Citrobacter rodentium damX (Cell division protein DamX)

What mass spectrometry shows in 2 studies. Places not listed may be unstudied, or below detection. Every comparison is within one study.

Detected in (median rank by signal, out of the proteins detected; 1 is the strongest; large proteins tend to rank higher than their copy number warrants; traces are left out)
  colon epithelium (Mus musculus with Citrobacter rodentium) — #4300 of 6300 (1 study)

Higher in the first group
  wild-type C. rodentium-attached cells (6 dpi) vs uninfected, in EpCAM+ colonic epithelial cells sorted from distal colon of C57BL/6 mice: 25x (n=3)
  CRM12 C. rodentium-attached cells (6 dpi) vs uninfected, in EpCAM+ colonic epithelial cells sorted from distal colon of C57BL/6 mice: 10x (n=3)
  C. rodentium-attached vs non-attached cells, wild-type infection at 6 dpi, in EpCAM+ colonic epithelial cells sorted from distal colon of C57BL/6 mice: 9.2x (n=3)
  C. rodentium-attached vs non-attached cells, CRM12 infection at 6 dpi, in EpCAM+ colonic epithelial cells sorted from distal colon of C57BL/6 mice: 4.5x (n=3)